**Equus caballus UBA6, E1 ubiquitin-activating enzyme**

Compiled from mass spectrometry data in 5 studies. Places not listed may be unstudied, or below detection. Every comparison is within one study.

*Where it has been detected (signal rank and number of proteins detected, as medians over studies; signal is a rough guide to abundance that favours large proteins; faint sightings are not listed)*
- myofibroblasts [rank 520 of 3200 (1 study)]
- articular cartilage [rank 1100 of 3000 (1 study)]
- right ventricle [rank 1500 of 4600 (1 study)]
- left atrium [rank 1500 of 3800 (2 studies, 1300 to 1600)]
- left ventricle [rank 1700 of 4500 (1 study)]
- right atrium [rank 1600 of 3900 (2 studies, 1200 to 2000)]
- superficial digital flexor tendon [rank 2000 of 4600 (1 study)]
- deep digital flexor tendon [rank 1900 of 3900 (1 study)]
- common digital extensor tendon [rank 1900 of 3800 (1 study)]